Fam210a – Protein FAM210A, Mus musculus

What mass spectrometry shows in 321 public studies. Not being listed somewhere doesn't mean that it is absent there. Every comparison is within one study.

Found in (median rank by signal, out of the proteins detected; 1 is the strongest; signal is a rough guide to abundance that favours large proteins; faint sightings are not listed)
cardiomyocytes; #620 of 5500 (3 studies, 510 to 1700)
skeletal muscle fibers; #370 of 1800 (1 study)
muscle-tendon junction; #600 of 3400 (1 study)
kidney tubules; #850 of 6100 (2 studies, 780 to 930)
cortex; #940 of 6700 (1 study)
cortical astrocytes; #940 of 6500 (1 study)
right ventricle; #880 of 4800 (4 studies, 490 to 1500)
brown adipose tissue; #920 of 4600 (9 studies, middle half 600 to 1000)
soleus muscle; #930 of 4500 (6 studies, 440 to 1300)
heart infarct border zone; #750 of 2900 (1 study)
left ventricle; #1000 of 4700 (6 studies, 540 to 1300)
heart; #970 of 4000 (26 studies, middle half 670 to 1300)
diaphragm; #1200 of 6100 (1 study)
left atrium; #1200 of 5300 (2 studies, 530 to 1800)
right atrium; #1200 of 5500 (2 studies, 580 to 1800)
heart left ventricle; #1000 of 4200 (5 studies, 410 to 1900)
adipose tissue; #1300 of 6500 (1 study)
hepatoma cells; #1700 of 8600 (1 study)
BMA3.1A7 cells; #1500 of 5500 (1 study)
cultured hippocampal neurons; #1300 of 4400 (1 study)
tendon; #1200 of 3600 (1 study)
triceps brachii muscle; #950 of 2000 (1 study)
Hepa 1-6 cells; #1700 of 6100 (2 studies, 1000 to 2300)
hypothalamus; #1800 of 6700 (4 studies, 1400 to 3500)
hepatocytes; #1600 of 4900 (4 studies, 1000 to 3600)
pancreas; #2000 of 7900 (1 study)
immortalized bone marrow-derived macrophages; #1800 of 6300 (1 study)
NSC-34 cells; #1800 of 6300 (1 study)
spinal cord stem cell cultures; #2000 of 7700 (1 study)
N9 microglia; #1900 of 6300 (1 study)
cerebellum; #1900 of 6300 (2 studies, 1600 to 2100)
kidney glomerulus; #2200 of 8800 (1 study)
gastrocnemius muscle; #1400 of 3100 (4 studies, 840 to 1800)
gastric epithelial cells; #1600 of 4400 (1 study)
skeletal muscle; #1400 of 3200 (10 studies, middle half 1100 to 1800)
tibialis anterior muscle; #1400 of 3000 (1 study)
kidney; #1900 of 5200 (19 studies, middle half 1400 to 2100)
thoracic aorta; #2400 of 7900 (1 study)
Purkinje cells; #1400 of 2600 (1 study)
ovary; #2300 of 6900 (2 studies, 1400 to 3200)
C2C12 myotubes; #2000 of 5300 (2 studies, 790 to 3300)
RAW264.7 cells; #1900 of 4500 (2 studies, 1100 to 2700)
subcutaneous adipose tissue; #2600 of 8700 (1 study)
intestinal epithelial cells; #2400 of 7300 (1 study)
small intestine epithelium; #2000 of 4900 (1 study)
hippocampus; #2100 of 5000 (21 studies, middle half 1800 to 2600)
KP-1 cells; #1800 of 3600 (1 study)
glomerulus; #1900 of 4100 (2 studies, 1200 to 2600)
hematopoietic progenitor cells; #2400 of 6600 (1 study)
NIH-3T3 cells; #2500 of 6800 (3 studies, 2200 to 3800)
quadriceps muscle; #1700 of 3100 (3 studies, 1100 to 1800)
visceral adipose tissue; #2900 of 8700 (1 study)
Neuro-2a cells; #2700 of 7200 (2 studies, 1900 to 3500)
epididymal white adipose tissue; #2500 of 6100 (2 studies, 1900 to 3200)
tenocytes; #2600 of 6200 (1 study)
cerebral cortex; #2700 of 6700 (8 studies, middle half 1900 to 4000)
rectus femoris muscle; #1700 of 2700 (1 study)
primary neurons; #3200 of 9200 (1 study)
liver; #2600 of 5700 (49 studies, middle half 2000 to 3100)
nucleus accumbens; #2500 of 5400 (1 study)
KPK cells; #2100 of 3700 (1 study)
Th17 cells; #2800 of 6000 (1 study)
dorsal root ganglion; #3400 of 8800 (2 studies, 3300 to 3500)
LLC cells; #2700 of 5500 (1 study)
C2C12 cells; #2900 of 6100 (2 studies, 2200 to 3600)
striatum; #3100 of 6700 (4 studies, 2100 to 3900)
small intestine; #3100 of 6900 (1 study)
brain; #2900 of 6000 (21 studies, middle half 2400 to 3600)
Y1 cells; #2200 of 3400 (1 study)
liver-recruited macrophages; #2600 of 4600 (1 study)
cortical cultures; #2500 of 4200 (1 study)
astrocytes; #3100 of 6200 (1 study)
podocytes; #2300 of 3500 (1 study)
forebrain; #3500 of 7600 (1 study)
bone marrow inflammatory monocytes; #3300 of 6700 (1 study)
mesangial cells; #2400 of 3500 (1 study)
subcutaneous white adipose tissue; #3400 of 6900 (2 studies, 3300 to 3400)
IMG microglial cells; #3600 of 7700 (2 studies, 3500 to 3700)
back skin; #2500 of 3600 (1 study)
thalamus; #3900 of 8800 (1 study)
lung; #3300 of 6100 (6 studies, 1600 to 6200)
jejunum; #3700 of 7600 (2 studies, 2200 to 5200)
cardiac outflow tract; #3400 of 6200 (1 study)
corpus callosum; #3000 of 5100 (2 studies, 2600 to 3500)
cortical neurons; #3400 of 6500 (4 studies, 2600 to 5900)
pancreatic cancer cells; #3600 of 7100 (1 study)
gonadal white adipocytes; #3700 of 7600 (1 study)
BV-2 cells; #3400 of 6200 (3 studies, 2700 to 3500)
thymus; #3800 of 7900 (2 studies, 3600 to 4100)
embryonic fibroblasts; #3600 of 6800 (9 studies, middle half 2800 to 4400)
CLU177 cells; #2800 of 4100 (1 study)
cortical cultures (Mus musculus with Human alphaherpesvirus 1); #2800 of 4100 (1 study)
LM3 cells; #3400 of 5800 (1 study)
immortalized macrophages; #3100 of 4900 (1 study)
skin fibroblasts; #3300 of 5400 (1 study)
prefrontal cortex; #3300 of 5100 (3 studies, 2200 to 4100)
brain endothelial cells; #3500 of 5800 (2 studies, 1900 to 5000)
retina; #4000 of 7700 (1 study)
T cells; #3800 of 6800 (2 studies, 2600 to 5000)
pancreatic islets; #4300 of 8400 (3 studies, 4100 to 5600)
J774A.1 cells; #3600 of 5900 (1 study)
colon epithelium (Mus musculus with Citrobacter rodentium); #3700 of 6300 (1 study)
fibroblasts; #3800 of 6400 (2 studies, 3300 to 4300)
CD4+ T cells; #4100 of 7400 (3 studies, 3900 to 4900)
spinal cord neural stem cells; #3600 of 5400 (1 study)
embryonic stem cells; #4000 of 6800 (5 studies, 1600 to 4700)
hippocampal neurons; #4500 of 8000 (1 study)
lung fibroblasts; #4200 of 7100 (1 study)
muscle stem cells; #4200 of 6900 (1 study)
spinal cord macrophages; #4800 of 8400 (1 study)
colon epithelial cells; #4200 of 6200 (2 studies, 3100 to 5200)
testis; #5000 of 8900 (2 studies, 3600 to 6400)
microglia; #4900 of 8500 (2 studies, 4800 to 5000)
CD8+ T cells; #4500 of 7100 (5 studies, 3200 to 5100)
ML-1 cells; #4500 of 7100 (1 study)
somites; #4600 of 7500 (1 study)
anterior presomitic mesoderm; #4700 of 7500 (1 study)
stomach; #4800 of 7700 (1 study)
bone marrow-derived macrophages; #4300 of 6200 (3 studies, 3000 to 4800)
colon; #5400 of 9400 (2 studies, 5300 to 5500)
spermatogonia; #4900 of 7300 (1 study)
Th2 cells; #4800 of 7100 (1 study)
glomeruli; #5700 of 9700 (1 study)
posterior presomitic mesoderm; #5000 of 7400 (1 study)
spleen; #5400 of 8600 (3 studies, 2700 to 5900)
activated B cells; #5100 of 7800 (2 studies, 4600 to 5700)
blood progenitor cells; #5500 of 8300 (1 study)

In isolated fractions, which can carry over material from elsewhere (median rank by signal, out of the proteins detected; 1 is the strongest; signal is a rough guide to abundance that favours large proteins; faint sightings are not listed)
brown adipocytes, mitochondria; #250 of 3200 (1 study)
heart, mitochondria; #330 of 1300 (5 studies, 290 to 390)
brown adipose tissue, mitochondria; #620 of 2700 (2 studies, 290 to 960)
brain, mitochondria; #530 of 1900 (1 study)
heart, membranes; #950 of 3800 (2 studies, 540 to 1400)
striatum, synaptosomes; #1600 of 7800 (1 study)
hippocampus, synaptosomes; #2400 of 8100 (1 study)

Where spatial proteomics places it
mitochondrion; liver, E14TG2a cells

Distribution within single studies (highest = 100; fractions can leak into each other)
kidney 100, lung 50
skeletal muscle 100, muscle-tendon junction 75, tendon 17
BV-2 cells 100, microglia 10, cultured microglia 6
brain 100, kidney 73, liver 51
heart 100, brain 41, kidney 38, skeletal muscle 31, down to gonadal adipose tissue 10
dorsal spinal cord 100, dorsal root ganglion 32, sciatic nerve 11
fractions of neural stem cells: nucleus 100, whole 85, cytosol 43
fractions of 4T1 cells: blebbisomes 100, motile vesicles 99, 2800 g pellet 61, large extracellular vesicles 9

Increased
CD19+ B cells sorted from lymph nodes of adult C57BL/6 mice | LPS and IL-4 (24 h) vs naive | 1.5× (n=3)
B cells purified from lymph nodes of adult C57BL/6 mice | anti-IgM (40 h) vs naive | 2.5× (n=3)
B cells purified from lymph nodes of adult C57BL/6 mice | anti-IgM + anti-CD40 (40 h) vs naive | 1.8× (n=3)
B cells purified from lymph nodes of adult C57BL/6 mice | anti-IgM + anti-CD40 + IL-4 (40 h) vs naive | 2× (n=3)
biceps femoris muscle of young mice | voluntary wheel running vs sedentary, male mice at ZT16 | 1.9× (n=3)
biceps femoris muscle of young mice | voluntary wheel running vs sedentary, female mice at ZT4 | 2× (n=3)
brain of C57BL/6J mice | 4 weeks vs 1 week of age | 3.2× (n=9)
crude mitochondrial fraction from brown adipose tissue of adult mice | cold (6 °C) for 7 days vs thermoneutrality (30 °C) | 1.8× (n=3)
primary CD4+ T cells from mice transduced with an empty vector | CD3/CD28 activation for 24 h vs non-stimulated, empty vector | 1.9× (n=4)
primary CD4+ T cells from mice transduced with an empty vector | CD3/CD28 activation for 48 h vs non-stimulated, empty vector | 2.1× (n=4)
CD8+ T cells from wild-type mice | CD3/CD28 stimulation for 48 h vs not stimulated, Foxk1 knockout | 1.9× (n=4)
mouse embryonic fibroblasts and early iPSC colonies during reprogramming with Yamanaka factors | CYLD-deficient vs wild-type, day 3 of reprogramming | 2.2× (n=3)
mouse embryonic fibroblasts and early iPSC colonies during reprogramming with Yamanaka factors | CYLD-deficient vs wild-type, day 4 of reprogramming | 2× (n=3)
mouse embryonic fibroblasts and early iPSC colonies during reprogramming with Yamanaka factors | day 3 vs day 0 of reprogramming, CYLD-deficient | 1.7× (n=3)
cultured early preimplantation embryos of mice | untreated culture for 12 h vs 0 h | 1.9× (n=2)
gastrocnemius muscle of adult male mice | COX10 knockout vs wild type | 1.9× (n=3)
Percoll-purified mitochondria from hearts of mice | Tfam knockout vs control | 1.8× (n=2)
Percoll-purified mitochondria from hearts of mice | Mterf4 knockout vs control | 1.7× (n=4)
kidney of C57BL/6J mice | 4 weeks vs 1 week of age | 1.8× (n=10)
liver of male C57BL/6 mice | NPLC0393 vs no NPLC0393, both with CCl4 | 1.6× (n=3)
liver tissue of adult male C57BL/6N mice on a chow diet | IMT vs vehicle, both on a chow diet | 1.7× (n=3)
liver tissue of adult male C57BL/6N mice on a high-fat diet | IMT vs vehicle, both on a high-fat diet | 1.9× (n=3)
ultrapure mitochondria isolated from liver of adult male C57BL/6N mice on a chow diet | IMT vs vehicle, both on a chow diet | 1.7× (n=3)
ultrapure mitochondria isolated from liver of adult male C57BL/6N mice on a high-fat diet | IMT vs vehicle, both on a high-fat diet | 1.8× (n=3)
liver of C57BL/6J mice | 4 weeks vs 1 week of age | 1.6× (n=10)
livers of adult female mice after 24 h fasting | hepatocyte Tsc1 knockout with RagA GTP vs wild type | 1.5× (n=4)
oocytes isolated from mouse ovaries | postnatal day 15 vs day 10 | 2.7× (n=6)
sorted male germ cells from mouse testis | zygotene vs leptotene spermatocytes | 2× (n=3)
subcutaneous white adipose tissue of male C57BL/6J mice | cold (5 °C) vs thermoneutral (30 °C), 3 weeks | 4.2× (n=5)
white adipose tissue of mice | 5% protein vs 20% protein diet, both high-carbohydrate, wild type | 4.4× (n=4)

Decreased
crude mitochondrial fraction from brown adipose tissue of adult mice | Fam210a adipocyte knockout vs control, both after 3 days of cold | 8.4× (n=3)
heart tissue of mice | heterozygous Chchd10 mutant knock-in vs wild type | 2.5× (n=4)
hearts of mice | Rbm20-R636Q homozygous (DCM) vs wild type, both given PBS | 1.7× (n=4)
NP-40 soluble fraction of left ventricles of 14-17 week old mice | Rbm20 P635L knock-in vs wild type | 1.7× (n=6)
NP-40 soluble fraction of left ventricles of 14-17 week old mice | Rbm20 R636Q knock-in vs wild type | 2.2× (n=6)
kidney of adult mice | unilateral ureteral obstruction vs sham operation | quantified only in Sham (n=5)
kidney of adult male C57BL/6 mice | sepsis-associated acute kidney injury vs sepsis without kidney injury, both 24 h after LPS | 2.7× (n=6)
kidney of mice with hepatocyte-specific Uox deletion and control mice | liver-specific Uox knockout vs control | 1.5× (n=6)
liver of C57BL/6N-background mice | Apc/Smad4 intestinal cancer cachexia vs wild-type littermates, females | 1.5× (n=2)
liver of C57BL/6N-background mice | Apc/Smad4 intestinal cancer cachexia vs wild-type littermates, males | 1.5× (n=2)
liver of BALB/c nude mice | SEKI melanoma xenograft cachexia vs tumour-free controls, females | 1.7× (n=2)
liver of male C57BL/6 mice | CCl4 vs olive oil control | 1.6× (n=3)
liver of mice | HPRT1 DsiRNA lipid nanoparticles vs no lipid nanoparticles, wild type | 3.1× (n=3)
oocytes isolated from mouse ovaries | postnatal day 5 vs day 2 | 2.2× (n=6)
right ventricle of mice | Pkp2 conditional knockout vs control | 1.4× (n=5)

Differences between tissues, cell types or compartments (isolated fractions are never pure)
extracellular vesicles from mouse 4T1 breast cancer cells | MoVes vs small EVs | quantified only in MoVes (n=3)
extracellular vesicles from mouse 4T1 breast cancer cells | MoVes vs large EVs | 9.1× higher (n=3)
Mus musculus | isolated brain endothelial cells vs full brain tissue | 2.6× lower (n=4)
Mus musculus | dorsal spinal cord vs dorsal root ganglia | 3× higher (n=6)
Mus musculus | hippocampus vs cerebral cortex | 1.6× higher (n=16)
Mus musculus | kidney vs brain | 1.4× lower (n=2)
Mus musculus | liver vs brain | 2× lower (n=2)
Mus musculus | lung vs kidney | 2.4× lower (n=3)
mouse neural stem cells | nucleus vs cytosol | 2.3× higher (n=4)
Mus musculus | podocytes vs endothelial cells | 1.8× higher (n=5)
soleus muscle of mice, dissected into parts | tendon vs central muscle | 5× lower (n=4)